== Histone H2B (HIST1H2BK) in Homo sapiens ==

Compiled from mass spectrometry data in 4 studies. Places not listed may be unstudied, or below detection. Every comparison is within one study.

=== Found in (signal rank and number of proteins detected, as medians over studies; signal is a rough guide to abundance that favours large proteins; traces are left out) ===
- ReN-derived astrocytes [#18 of 2300 (1 study)]
- LM2 cells [#46 of 7400 (1 study)]
- brain microvascular endothelial cells [#110 of 4400 (2 studies, 63 to 160)]

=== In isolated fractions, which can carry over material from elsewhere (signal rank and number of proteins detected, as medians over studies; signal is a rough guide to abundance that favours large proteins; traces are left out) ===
- brain microvascular endothelial cells, extracellular vesicles [#230 of 2900 (1 study)]